## NME3 (Nucleoside diphosphate kinase 3), Homo sapiens (entries 1 to 230 of 690)

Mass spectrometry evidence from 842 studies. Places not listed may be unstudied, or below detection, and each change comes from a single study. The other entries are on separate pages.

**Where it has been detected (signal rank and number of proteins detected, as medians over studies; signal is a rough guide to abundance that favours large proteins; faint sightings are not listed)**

- adrenal gland: rank 370 of 6300 (3 studies, 230 to 810)
- semen: rank 260 of 1800 (1 study)
- jejunal mucosa: rank 550 of 6400 (1 study)
- patient-derived tumoroids: rank 650 of 6600 (1 study)
- OV231 cells: rank 710 of 7200 (1 study)
- TT cells: rank 760 of 8100 (1 study)
- intestine: rank 430 of 2600 (1 study)
- jejunal enterocytes: rank 680 of 6200 (1 study)
- seminal plasma: rank 260 of 780 (1 study)
- jejunal enteroids: rank 760 of 6700 (1 study)
- MFM223 and MDA-MB-231 cells: rank 840 of 6900 (1 study)
- temporal artery: rank 680 of 4200 (1 study)
- cultured adipocytes: rank 820 of 6000 (1 study)
- skin tumor: rank 910 of 6500 (1 study)
- epidermis of skin equivalent: rank 760 of 3700 (1 study)
- HEK293A cells: rank 840 of 4400 (1 study)
- pericytes: rank 1100 of 6500 (1 study)
- adipose tissue mast cells: rank 730 of 3000 (1 study)
- PEO1 cells: rank 1100 of 6300 (1 study)
- tear fluid: rank 700 of 2400 (5 studies, 400 to 1600)
- differentiated neurons: rank 820 of 3200 (1 study)
- skin mast cells: rank 780 of 2900 (1 study)
- exocrine pancreas: rank 1100 of 5800 (2 studies, 1000 to 1200)
- rectal cancer: rank 930 of 4000 (1 study)
- cervical squamous cell carcinoma cells: rank 1200 of 6300 (1 study)
- liver metastasis: rank 1200 of 7000 (1 study)
- thyroid gland: rank 950 of 4000 (3 studies, 890 to 1600)
- medulloblastoma tumor: rank 1400 of 8300 (1 study)
- olfactory mucosa: rank 880 of 3300 (1 study)
- meningioma: rank 730 of 2100 (1 study)
- 22Rv1 cells: rank 1200 of 5600 (6 studies, 810 to 2400)
- prostate: rank 1100 of 4700 (2 studies, 880 to 1300)
- ReN-derived astrocytes: rank 770 of 2300 (1 study)
- breast tumor: rank 1000 of 4100 (7 studies, 400 to 1500)
- prostate cancer organoids: rank 1400 of 7100 (1 study)
- kidney cortex: rank 1100 of 4600 (2 studies, 960 to 1200)
- pancreatic stroma: rank 1200 of 5300 (1 study)
- glioblastoma primary cells: rank 920 of 3200 (1 study)
- BE(2)-C cells: rank 1400 of 7400 (1 study)
- lens capsule: rank 440 of 680 (2 studies, 330 to 550)
- pericytes (Homo sapiens with Human immunodeficiency virus 1 with Severe acute respiratory syndrome coronavirus 2): rank 1400 of 6500 (1 study)
- occipital artery: rank 1100 of 4200 (1 study)
- iPSC-derived microglia: rank 1400 of 6500 (3 studies, 1100 to 2700)
- microglia: rank 1500 of 7200 (1 study)
- LNCaP cells: rank 1200 of 5000 (8 studies, middle half 1100 to 1400)
- pancreas: rank 1200 of 4500 (5 studies, 1100 to 1600)
- leukemic stem/progenitor cells: rank 1600 of 7800 (1 study)
- neuroepithelial stem cells: rank 1000 of 3200 (1 study)
- induced neurons: rank 1700 of 8700 (2 studies, 1300 to 2100)
- prostate tumor orthograft (Homo sapiens with Mus musculus): rank 990 of 3000 (1 study)
- frontal cortex: rank 1400 of 5500 (2 studies, 1200 to 1600)
- pericytes (Homo sapiens with Severe acute respiratory syndrome coronavirus 2): rank 1500 of 6500 (1 study)
- cultured cancer cells: rank 1700 of 8300 (1 study)
- cardiac organoids: rank 1300 of 5200 (2 studies, 1300 to 1400)
- astrocytes (Homo sapiens with Human immunodeficiency virus 1 with Severe acute respiratory syndrome coronavirus 2): rank 1400 of 5600 (1 study)
- NCI-H2030 cells: rank 1400 of 5600 (2 studies, 1200 to 1600)
- bile duct: rank 1300 of 4600 (1 study)
- OV81.2 cells: rank 1600 of 7200 (1 study)
- kidney: rank 1100 of 3200 (7 studies, 720 to 1900)
- lung adenocarcinoma cells: rank 1400 of 5600 (3 studies, 750 to 1500)
- articular chondrocytes: rank 1700 of 7200 (1 study)
- pancreatic β-like cell spheroids: rank 950 of 2400 (1 study)
- THP-1 cells (Homo sapiens with Semliki Forest virus): rank 1400 of 4900 (1 study)
- anus: rank 1000 of 2600 (1 study)
- pancreatic cancer cells: rank 1600 of 6300 (3 studies, 1200 to 1900)
- pancreatic tumor: rank 1700 of 7600 (3 studies, 1700 to 2500)
- breast: rank 1600 of 6600 (2 studies, 1600 to 1700)
- PSN1 cells: rank 1900 of 8900 (1 study)
- differentiated neural progenitor cells: rank 1600 of 5900 (1 study)
- metastatic tumor: rank 920 of 2100 (1 study)
- heart: rank 1300 of 4200 (3 studies, 1300 to 1400)
- midbrain organoids: rank 1600 of 6300 (1 study)
- AML cells: rank 1600 of 6000 (3 studies, 1200 to 2400)
- SU.86.86 cells: rank 1800 of 7900 (1 study)
- pancreatic islets: rank 1400 of 4700 (3 studies, 420 to 1400)
- pancreatic tumor epithelium: rank 1200 of 3200 (1 study)
- pheochromocytoma cells: rank 1200 of 3600 (1 study)
- HEK293 Flp-In cells: rank 1900 of 8400 (1 study)
- astrocytes (Homo sapiens with Severe acute respiratory syndrome coronavirus 2): rank 1600 of 5600 (1 study)
- telencephalic organoids: rank 1600 of 5900 (1 study)
- tubulointerstitium: rank 750 of 1300 (1 study)
- skull: rank 1400 of 4200 (2 studies, 660 to 2100)
- mobilized peripheral blood CD34+ cells: rank 1900 of 8300 (1 study)
- induced hepatocytes: rank 1600 of 5900 (1 study)
- heart left ventricle: rank 1600 of 5500 (3 studies, 1600 to 2100)
- SK-N-BE(2)-C cells: rank 1500 of 4700 (1 study)
- meninges: rank 1100 of 2800 (2 studies, 1000 to 1200)
- thoracic aorta: rank 1800 of 6800 (1 study)
- kidney tubulointerstitium: rank 1800 of 6800 (1 study)
- colorectal adenoma: rank 1600 of 5200 (2 studies, 910 to 2200)
- cortical plate: rank 1100 of 2600 (1 study)
- craniopharyngioma: rank 1300 of 3600 (1 study)
- thyroid: rank 1000 of 2200 (1 study)
- RERF-LC-KJ cells: rank 1200 of 3300 (1 study)
- OPM-2 cells: rank 2000 of 8100 (1 study)
- paraganglioma: rank 1300 of 3500 (1 study)
- CA1 region of hippocampus: rank 1600 of 5300 (1 study)
- QH cells: rank 1300 of 3500 (1 study)
- myocardium: rank 1200 of 2800 (1 study)
- H441 cells: rank 1900 of 7600 (3 studies, 1900 to 3100)
- Calu-3 cells: rank 1900 of 7400 (2 studies, 1500 to 2400)
- T47D cells: rank 1500 of 4700 (6 studies, 690 to 2900)
- colon cancer cells: rank 1800 of 6100 (1 study)
- melanoma: rank 1800 of 6100 (2 studies, 1300 to 2300)
- kidney tubules: rank 1600 of 5000 (1 study)
- liver spheroids: rank 1800 of 5900 (1 study)
- hippocampal graft (Homo sapiens with Mus musculus): rank 2000 of 7600 (1 study)
- IGROV1 cells: rank 1700 of 5200 (1 study)
- Purkinje cells: rank 1300 of 3400 (1 study)
- Merkel cell carcinoma xenograft tumor (Homo sapiens with Mus musculus): rank 2400 of 11000 (1 study)
- cerebral cortex: rank 1700 of 5500 (5 studies, 1200 to 4300)
- T-REx-293 cells: rank 2000 of 7100 (2 studies)
- epidermis: rank 1200 of 2400 (2 studies, 1100 to 1200)
- retinal pigment epithelium: rank 2000 of 7100 (1 study)
- synovial membrane: rank 2000 of 7000 (1 study)
- iPSC-derived endothelial cells: rank 1900 of 6700 (1 study)
- medulloblastoma: rank 2100 of 7700 (2 studies, 1300 to 2800)
- pancreatic ductal adenocarcinoma xenograft (Homo sapiens with Mus musculus): rank 1300 of 2800 (1 study)
- bone marrow plasma cells: rank 1700 of 4900 (2 studies, 1000 to 2300)
- olfactory bulb: rank 1400 of 3300 (1 study)
- MCF10A cells: rank 2000 of 6800 (6 studies, 1400 to 3100)
- NCI-H838 cells: rank 1300 of 3100 (1 study)
- A431 cells: rank 1600 of 4400 (1 study)
- skull bone marrow: rank 1600 of 4300 (1 study)
- brainstem: rank 1500 of 4000 (1 study)
- prostate cancer cells: rank 2000 of 7100 (3 studies, 860 to 2900)
- right atrium: rank 1700 of 5200 (2 studies, 1700 to 1800)
- hepatocyte-like cells: rank 1400 of 3300 (1 study)
- brain: rank 1600 of 4500 (4 studies, 1100 to 2000)
- T cells: rank 1700 of 5100 (3 studies, 500 to 1800)
- Huh1 cells: rank 1900 of 5900 (2 studies, 1800 to 2000)
- IMR-90 cells: rank 2100 of 7500 (1 study)
- temporal cortex: rank 1700 of 4800 (2 studies, 1600 to 1800)
- iPSC-derived neurons: rank 2000 of 6900 (5 studies, 1200 to 3300)
- colon: rank 1600 of 4300 (8 studies, middle half 1300 to 1800)
- anterior lens capsule: rank 1800 of 5500 (1 study)
- ovarian tumor: rank 2100 of 7300 (3 studies, 2100 to 2200)
- appendix: rank 1100 of 2000 (1 study)
- nasal epithelium ALI culture: rank 1600 of 4300 (1 study)
- QBI-293 cells: rank 2100 of 7000 (1 study)
- iPSC-derived midbrain dopaminergic neurons: rank 2100 of 6800 (2 studies, 1500 to 2600)
- colon submucosa/wall: rank 1400 of 3000 (1 study)
- H1299 cells: rank 2200 of 7300 (3 studies, 1800 to 4500)
- colon goblet cells: rank 2100 of 6800 (1 study)
- subcutaneous adipose tissue: rank 1600 of 3900 (3 studies, 1300 to 2200)
- nasal epithelium ALI culture (Homo sapiens with Severe acute respiratory syndrome coronavirus 2): rank 1700 of 4300 (1 study)
- OVCAR-8 cells: rank 2000 of 6300 (2 studies, 600 to 3500)
- Mast97 cells: rank 2400 of 8700 (1 study)
- MDA-MB-415 cells: rank 1600 of 4000 (1 study)
- small airway: rank 1300 of 2600 (1 study)
- lung alveoli: rank 1100 of 1700 (1 study)
- Hs 766T cells: rank 1300 of 2700 (1 study)
- left ventricle: rank 1800 of 5000 (5 studies, 1400 to 2700)
- iPSC-derived dopaminergic neurons: rank 2400 of 8800 (1 study)
- substantia nigra: rank 1800 of 5000 (2 studies, 1400 to 2300)
- honeycomb cyst airway: rank 1500 of 3500 (1 study)
- interventricular septum: rank 1900 of 5400 (1 study)
- right atrial appendage: rank 1600 of 3900 (1 study)
- KM12C cells: rank 2200 of 6800 (1 study)
- choroid plexus organoids: rank 2100 of 6300 (1 study)
- Capan-2 cells: rank 1800 of 4900 (1 study)
- seminal vesicle: rank 1100 of 1800 (1 study)
- cerebellum: rank 1600 of 3700 (5 studies, 670 to 1800)
- HepaRG cells: rank 1200 of 2200 (3 studies, 1200 to 1400)
- THP-1 macrophages: rank 1900 of 5200 (6 studies, 1000 to 4000)
- LS180 cells: rank 2800 of 11000 (1 study)
- OE33 cells: rank 1800 of 4600 (2 studies, 1400 to 2200)
- hepatocytes: rank 1700 of 3800 (6 studies, 1300 to 1900)
- JHOC-5 cells: rank 2200 of 6900 (2 studies, 2000 to 2400)
- cancer cell lines: rank 2300 of 7300 (1 study)
- PNT1A cells: rank 2000 of 5300 (1 study)
- air-liquid interface bronchial epithelial cultures (Homo sapiens with Rhinovirus C): rank 1200 of 1900 (1 study)
- urothelial tumoroids: rank 1700 of 3800 (1 study)
- MV4-11 cells: rank 2200 of 6700 (5 studies, 1900 to 3500)
- HT-29 cells: rank 2500 of 8300 (4 studies, 1200 to 3400)
- astrocytes: rank 1900 of 4800 (2 studies, 1500 to 2300)
- ovarian carcinoma: rank 1800 of 4400 (1 study)
- white matter: rank 1900 of 4700 (2 studies, 1400 to 2300)
- tonsil: rank 1900 of 5000 (1 study)
- 3D bone model: rank 1600 of 3300 (1 study)
- iPSC-derived astrocytes: rank 2300 of 6900 (3 studies, 2200 to 2300)
- NUGC-4 cells: rank 1300 of 2300 (1 study)
- CaOV3 cells: rank 2000 of 5000 (1 study)
- urothelial tumor cells: rank 1700 of 3700 (1 study)
- lung: rank 1600 of 3400 (9 studies, middle half 1500 to 1800)
- pelvis: rank 2000 of 5400 (1 study)
- A549 cells (Homo sapiens with Influenza A virus): rank 2300 of 7100 (4 studies, 2100 to 2500)
- SNU-387 cells: rank 2200 of 6300 (2 studies, 1500 to 2900)
- proximal tubular epithelial cells: rank 2200 of 6400 (1 study)
- naive B cells: rank 1600 of 3300 (2 studies, 260 to 2900)
- skeletal muscle: rank 1900 of 4400 (4 studies, 1400 to 3200)
- perirhinal cortex: rank 2000 of 4900 (1 study)
- ChiPS4 cells: rank 1700 of 3900 (1 study)
- THP-1 cells: rank 2000 of 5000 (12 studies, middle half 1400 to 3100)
- umbilical vein endothelial cells: rank 2100 of 5600 (2 studies, 1200 to 3000)
- hepatic progenitor cells: rank 1600 of 3400 (1 study)
- SK-N-BE(2) cells: rank 2300 of 6600 (2 studies, 1600 to 3000)
- colon mucosa: rank 1800 of 4200 (3 studies, 1400 to 1800)
- pancreatic neuroendocrine neoplasm: rank 2400 of 7000 (1 study)
- left atrium: rank 2100 of 5300 (1 study)
- CuFi-5 cells: rank 1700 of 3700 (1 study)
- aortic valve: rank 1800 of 3800 (1 study)
- glioblastoma: rank 2600 of 8300 (2 studies, 1000 to 4100)
- induced pluripotent stem cells: rank 2500 of 7700 (14 studies, middle half 2200 to 2900)
- limbal epithelial stem cells: rank 1800 of 4100 (1 study)
- amnion: rank 1300 of 2100 (1 study)
- NCI-H292 cells: rank 1300 of 2000 (1 study)
- brain microvascular endothelial cells: rank 2000 of 4900 (5 studies, 1500 to 4000)
- A2780 cells: rank 2500 of 7300 (3 studies, 1700 to 2900)
- sputum: rank 1300 of 2000 (1 study)
- skin: rank 2000 of 5000 (4 studies, 1500 to 2400)
- entorhinal cortex: rank 2000 of 4800 (1 study)
- HEK293 cells: rank 2400 of 6900 (35 studies, middle half 1900 to 3000)
- bone marrow: rank 1800 of 3800 (2 studies, 980 to 2600)
- Flp-In T-REx 293 cells: rank 2700 of 8300 (1 study)
- hippocampus: rank 2000 of 4700 (2 studies, 1500 to 2600)
- occipital cortex: rank 1800 of 3800 (1 study)
- platelets: rank 1800 of 3800 (2 studies, 1400 to 2200)
- exocrine pancreas parenchyma: rank 1500 of 2500 (1 study)
- Huh7 cells: rank 2500 of 7300 (10 studies, middle half 2100 to 3900)
- endothelial colony forming cells: rank 2700 of 8300 (1 study)
- urinary bladder: rank 2000 of 4600 (1 study)
- UPMM3 cells: rank 1700 of 3200 (1 study)
- U2OS cells: rank 2100 of 4800 (14 studies, middle half 1700 to 2900)
- carotid artery: rank 1400 of 2200 (1 study)
- skeletal muscle myotubes: rank 1800 of 3400 (2 studies, 1400 to 2100)
- cytotrophoblast progenitor cells: rank 1600 of 2900 (1 study)
- liver: rank 2100 of 4800 (16 studies, middle half 1800 to 2600)
- primary hepatocytes: rank 2200 of 5400 (2 studies, 2100 to 2300)
- sensorimotor cortex: rank 1700 of 3200 (1 study)